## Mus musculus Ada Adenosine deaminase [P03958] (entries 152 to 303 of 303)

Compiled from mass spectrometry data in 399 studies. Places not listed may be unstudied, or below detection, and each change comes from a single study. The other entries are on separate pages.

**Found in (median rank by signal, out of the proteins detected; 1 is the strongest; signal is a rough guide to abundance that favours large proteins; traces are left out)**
* MPC3 cells — #1700 of 2500 (1 study)
* liver — #2500 of 5300 (62 studies, middle half 2000 to 2900)
* bone marrow-derived macrophages — #2700 of 6200 (7 studies, 850 to 4300)
* natural killer cells — #2400 of 4600 (2 studies, 1600 to 3100)
* subcutaneous adipose tissue — #2800 of 6200 (2 studies, 1900 to 3600)
* Paneth cells (Mus musculus with Salmonella enterica) — #2400 of 4600 (1 study)
* ML-1 cells — #3000 of 7000 (1 study)
* embryo head — #3100 of 7400 (1 study)
* epididymal white adipose tissue — #2700 of 5500 (4 studies, 2100 to 3700)
* induced regulatory T cells — #2200 of 3800 (1 study)
* adipose tissue — #2900 of 6500 (1 study)
* visceral adipose tissue — #2900 of 6300 (2 studies, 2400 to 3400)
* Paneth cells — #2500 of 4600 (1 study)
* proximal colon — #2900 of 5900 (1 study)
* right atrium — #2800 of 5500 (1 study)
* microglia — #3100 of 6700 (6 studies, 1600 to 5200)
* embryonic cerebral cortex — #3100 of 6200 (2 studies, 2800 to 3300)
* heart — #2900 of 5600 (4 studies, 2100 to 3800)
* cultured microglia — #3300 of 7000 (1 study)
* neocortex — #2900 of 5100 (1 study)
* LLC cells — #3000 of 5500 (1 study)
* skeletal muscle — #2500 of 3700 (3 studies, 1900 to 3400)
* hippocampus — #3300 of 6800 (3 studies, 2900 to 5200)
* CLU177 cells — #2600 of 4100 (1 study)
* small cell lung cancer cells — #3200 of 5700 (1 study)
* cortico-hippocampal neurons — #2600 of 4000 (1 study)
* pancreatic islets — #3500 of 7200 (4 studies, 2100 to 4000)
* cortical neurons — #3700 of 7700 (2 studies, 3600 to 3900)
* cortical neurons (Mus musculus with West Nile virus) — #3000 of 4800 (1 study)
* fetal liver HSPCs — #2600 of 3800 (1 study)
* brown adipose tissue — #3400 of 6000 (5 studies, 2700 to 4200)
* peritoneal macrophages — #3600 of 6800 (1 study)
* brain — #4200 of 9200 (2 studies, 3200 to 5200)
* muscle stem cells — #3400 of 5900 (2 studies, 2700 to 4100)
* thoracic aorta — #3900 of 7900 (1 study)
* left atrium — #3300 of 5500 (1 study)
* left ventricle — #3200 of 5100 (2 studies, 2800 to 3700)
* right ventricle — #3200 of 5100 (1 study)
* pancreatic cancer cells — #3900 of 7100 (1 study)
* head — #3600 of 5800 (1 study)
* testis — #4100 of 7200 (5 studies, 1800 to 5000)
* podocytes — #4100 of 7400 (1 study)
* cortex — #3900 of 6700 (1 study)
* hepatoma cells — #4600 of 8600 (1 study)
* spinal cord stem cell cultures — #4400 of 7700 (1 study)
* sciatic nerve — #4300 of 7100 (2 studies, 4100 to 4400)
* spermatogonia — #3900 of 5900 (2 studies, 3100 to 4800)
* Th17 cells — #4200 of 6000 (1 study)
* IMG microglial cells — #4800 of 7700 (2 studies, 4600 to 5000)
* cerebral cortex — #4500 of 6800 (1 study)
* B16-F10 cells — #4800 of 7400 (1 study)
* dorsal root ganglion — #5400 of 8800 (2 studies, 5200 to 5600)
* primary neurons — #5500 of 9200 (1 study)
* thalamus — #5700 of 8800 (1 study)
* MIN6 cells — #5600 of 8300 (1 study)

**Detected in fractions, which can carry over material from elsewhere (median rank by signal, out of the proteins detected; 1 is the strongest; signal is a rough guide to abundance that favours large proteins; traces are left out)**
* feces, extracellular proteins (Mus musculus with microbial community) — #54 of 370 (1 study)
* MH-S cells, extracellular vesicles — #310 of 4300 (1 study)
* bone marrow neutrophils, neutrophil extracellular traps — #360 of 4600 (1 study)
* bone marrow c-Kit+ cells, culture medium — #170 of 1000 (1 study)
* bone marrow neutrophils, neutrophil extracellular traps (Mus musculus with SFTS virus) — #470 of 4200 (1 study)
* embryonic fibroblasts, cytoplasm — #470 of 2000 (1 study)
* dental epithelium, nucleus — #580 of 2000 (1 study)
* primary myoblasts, cytoplasm — #840 of 3800 (1 study)
* gonadal white adipocytes, culture medium — #1200 of 6900 (1 study)
* bone marrow, cytoplasm — #1300 of 7300 (1 study)
* mesothelial cells, cytosol — #1100 of 4200 (1 study)
* bone marrow, membranes — #2200 of 8900 (1 study)

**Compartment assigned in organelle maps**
* cytoplasm — liver

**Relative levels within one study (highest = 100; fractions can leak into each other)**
* glomerular endothelial cells 100
* thymus 100, spleen 13
* 4-cell embryo 100, late 2-cell embryo 91, late 1-cell embryo 83, morula 83, down to blastocyst 42
* liver 100, kidney 70, brain 37
* stomach 100, bone marrow 23, spleen 21, subcutaneous white adipose tissue 13, down to brain 2
* paw skin 100, dorsal root ganglion 32, sciatic nerve 28, dorsal spinal cord 26
* fractions of neural stem cells: cytosol 100, whole 42, nucleus 10
* fractions of 4T1 cells: motile vesicles 100, large extracellular vesicles 41, 2800 g pellet 37, blebbisomes 23, down to small extracellular vesicles 18

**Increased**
* low-quality vs standard-quality feeder layer, medium at 6 h — conditioned medium of lethally irradiated mouse 3T3-J2 fibroblast feeder cells — 3.4x (n=3)
* TLR9 ligand added vs none, in wild-type B cells stimulated with anti-IgM and anti-CD40 — splenic CD23+ B cells from mice, purified and stimulated in vitro — 2.3x (n=4)
* TLR9 ligand added vs none, in Rock1 knockout B cells stimulated with anti-IgM and anti-CD40 — splenic CD23+ B cells from mice, purified and stimulated in vitro — 3x (n=4)
* anti-CD40 + IL-4 (40 h) vs naive — B cells purified from lymph nodes of adult C57BL/6 mice — 1.6x (n=3)
* LPS plus dexamethasone vs LPS alone (24 h) — bone marrow-derived macrophages differentiated in vitro with M-CSF from C57BL/6J mice — 1.7x (n=4)
* Candida albicans infection (5 days) vs PBS injection — flow-sorted bone marrow neutrophils of adult mice — 1.8x (n=3)
* ZNG1 mutant vs wild type, both with Beng50 — cultured mouse cells with mutant ZNG1 vs cultured mouse cells with wild-type ZNG1 — 1.7x (n=4)
* Hpb infection (day 14) vs naive, in mast cell ST2 cKO mice — duodenum of adult MCPT5Cre x ST2f/f mast cell ST2 conditional knockout mice — 3.1x (n=4)
* cycloheximide (12 h) vs untreated (12 h) — cultured early preimplantation embryos of mice — 1.6x (n=2)
* serum/LIF steady state vs 2iL ground state — mouse E14Tg2a embryonic stem cells — 4.7x (n=3)
* epiblast-like stem cells (72 h) vs 2iL ground state — mouse E14Tg2a embryonic stem cells — 2.9x (n=3)
* 2iL to serum/LIF for 1 day vs 2iL — mouse E14Tg2a embryonic stem cells — 2.4x (n=3)
* 2iL to serum/LIF for 3 days vs 2iL — mouse E14Tg2a embryonic stem cells — 4.1x (n=3)
* 2iL to serum/LIF for 7 days vs 2iL — mouse E14Tg2a embryonic stem cells — 5.9x (n=3)
* catalytic-mutant LSD1 (A540E/K662A) rescue vs Lsd1 knockout — mouse CCE embryonic stem cells — 1.3x (n=4)
* RDEB vs wild type, 10 weeks old — forepaws of mice — 2.7x (n=3)
* medium from Atg7 knockout adipocytes vs medium from wild type adipocytes, both on high-fat diet — medium conditioned for 24 h by gonadal white adipose tissue adipocytes from high-fat-diet-fed mice — 1.5x (n=4)
* heterozygous Chchd10 mutant knock-in vs wild type — heart tissue of mice — 1.3x (n=4)
* day 4 neutrophils vs day 0 progenitors, control cells — neutrophils differentiated from mouse Hoxb8 cells for 4 days vs mouse Hoxb8 cell-derived progenitors, before differentiation — 8.1x (n=3)
* monocytic MDSC vs TAM — purified monocytic myeloid-derived suppressor cells differentiated ex vivo from bone marrow of C57BL/6 mice vs ex vivo differentiated bone marrow-derived myeloid cells of C57BL/6 mice cultured in B16F0-MCSF conditioned medium — 17x (n=3)
* postnatal day 5 vs day 2 — oocytes isolated from mouse ovaries — 4.8x (n=6)
* beta-cell Vps41 knockout vs floxed control — pancreatic islets of female mice — 1.6x (n=3)
* Maea conditional knockout (Vav1-Cre) vs wild type — sorted blood reticulocytes of mice — 1.3x (n=2)
* Pkp2 conditional knockout vs control — right ventricle of mice — 1.4x (n=5)
* imiquimod with vehicle gel vs vehicle gel only — back skin of adult mice — 2.1x (n=6)
* 4 weeks vs 1 week of age — spleen of C57BL/6J mice — 2.1x (n=10)
* human aromatase overexpression (AROM+) vs wild type — testis of 11-month-old male mice — 3.6x (n=3)
* Mov10l1 conditional knockout vs littermate control — testes of adult mice — 3.6x (n=5)
* pathogenic Th2 (TSLP + anti-GITR) vs classical Th2 polarisation, in HDAC1 knockout cells — in vitro polarised CD4+ T cells from spleen and lymph nodes of mice — 1.4x (n=4)

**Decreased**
* LPS + IL-4 stimulation vs naive — primary B cells from mouse lymph nodes, activated in culture — 1.8x (n=3)
* anti-IgM (40 h) vs naive — B cells purified from lymph nodes of adult C57BL/6 mice — 2.7x (n=3)
* anti-IgM + anti-CD40 (40 h) vs naive — B cells purified from lymph nodes of adult C57BL/6 mice — 1.6x (n=3)
* anti-IgM + IL-4 (40 h) vs naive — B cells purified from lymph nodes of adult C57BL/6 mice — 1.6x (n=3)
* blastocyst vs full-grown oocyte — blastocysts from C57BL/6J female x PWK/PhJ male mice, cultured in vitro from 8-cell embryos vs full-grown oocytes of C57BL/6J female mice — 5x (n=2)
* L-carnitine vs none, both under mTOR inhibitor for 5 days — single pre-implantation mouse embryos — 2.2x (n=4)
* CD3/CD28 activation for 24 h vs non-stimulated, empty vector — primary CD4+ T cells from mice transduced with an empty vector — 2x (n=4)
* CD3/CD28 activation for 48 h vs non-stimulated, empty vector — primary CD4+ T cells from mice transduced with an empty vector — 1.9x (n=4)
* Dot1l knockout vs wild type — mouse CD8 T cells activated and expanded in culture for 8 days — 1.6x (n=4)
* CD3/CD28 stimulation for 48 h vs not stimulated, Foxk1 knockout — CD8+ T cells from wild-type mice — 1.8x (n=4)
* wild-type C. rodentium-attached cells (6 dpi) vs uninfected — EpCAM+ colonic epithelial cells sorted from distal colon of C57BL/6 mice — 1.7x (n=3)
* CRM12 C. rodentium-attached cells (6 dpi) vs uninfected — EpCAM+ colonic epithelial cells sorted from distal colon of C57BL/6 mice — 2.2x (n=3)
* CYLD-deficient vs wild-type, day 3 of reprogramming — mouse embryonic fibroblasts and early iPSC colonies during reprogramming with Yamanaka factors — 3.5x (n=3)
* 1.5 mM IMT (48 h) vs untreated control — mouse embryonic fibroblasts — 1.5x (n=4)
* XO vs XX wild type — female 1.8 XX mouse embryonic stem cells — 1.5x (n=6)
* 2i + LIF medium vs serum + LIF medium — 46C mouse embryonic stem cells — 2.3x (n=2)
* 50 nM rapamycin (40 h) vs DMSO in control cells — mouse EPP2 pancreatic cancer cells with doxycycline-induced Cas9 — 1.8x (n=5)
* 48 h vs 0 h — mouse embryonic stem cell-derived gastruloids — 2.1x (n=3)
* 72 h vs 0 h — mouse embryonic stem cell-derived gastruloids — 1.9x (n=3)
* 120 h vs 0 h — mouse embryonic stem cell-derived gastruloids — 1.5x (n=3)
* Kdm5b knockout pool vs wild type — immortalized adult-derived mouse microglial (IMG) cells — 1.5x (n=3)
* Pam3CSK4 priming then transfected lipid IVa vs untreated — immortalized bone-marrow-derived macrophages from mice — 3x (n=3)
* hepatocyte Tsc1 knockout with RagA GTP vs wild type — livers of adult female mice after 24 h fasting — 1.8x (n=4)
* advanced NASH (fibrotic) vs normal — liver of mice — 1.6x (n=8)
* hepatocyte-specific Atg7 knockout vs control — cytoplasmic fraction of livers from 3-month-old C57BL/6 mice — 2x
* hepatocyte Atg7 knockout with p62 S351A vs control — cytoplasmic fraction of livers from 3-month-old C57BL/6 mice — 2.1x
* APP NL-G-F knock-in vs wild type, 12 months old — CD11b-positive microglia isolated from cerebrum of mice — 4.2x (n=3)
* RNF185 shRNA knockdown vs empty pLKO vector control — mouse prostate cancer MPC3 cells — 3.3x (n=3)
* 24 h activation with anti-CD3/CD28 vs resting, young mice — naive CD4+ T cells purified from spleens of mice — 2.2x (n=3)
* Ube2h conditional knockout vs wild type — sorted blood reticulocytes of mice — 1.3x (n=3)
* cold (5 °C) vs thermoneutral (30 °C), 3 weeks — subcutaneous white adipose tissue of male C57BL/6J mice — 1.6x (n=5)
* hypoxia vs normoxia, wild type — murine T cells — 1.8x (n=4)

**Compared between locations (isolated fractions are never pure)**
* MoVes vs small EVs — extracellular vesicles from mouse 4T1 breast cancer cells — 5.9x higher (n=3)
* MoVes vs large EVs — extracellular vesicles from mouse 4T1 breast cancer cells — 2x higher (n=3)
* cTECs vs mTECs — Mus musculus — 2.1x higher (n=3)
* BFP-positive vs reporter-negative cells — FACS-sorted cells from mouse embryonic stem cell-derived gastruloids — 1.5x lower (n=3)
* GFP-positive vs reporter-negative cells — FACS-sorted cells from mouse embryonic stem cell-derived gastruloids — 1.9x higher (n=3)
* kidney vs brain — Mus musculus — 1.9x higher (n=2)
* abscess vs cortex, 4 days post infection — Mus musculus — quantified only in Abscess 4 dpi (n=3)
* liver vs brain — Mus musculus — 2.7x higher (n=2)
* mesangial cells vs endothelial cells — Mus musculus — quantified only in endothelial (n=5)
* nucleus vs whole cell input — mouse neural stem cells — 4x lower (n=4)
* nucleus vs cytosol — mouse neural stem cells — 10x lower (n=4)
* sorted mast cells vs total peritoneal exudate cells — Mus musculus — 11x higher (n=6)
* podocytes vs endothelial cells — Mus musculus — quantified only in endothelial (n=5)
* exosomes vs parental cell lysate — Mus musculus T-cell blasts — 1.6x lower (n=3)
* thymus vs spleen — Mus musculus — 6.3x higher (n=3)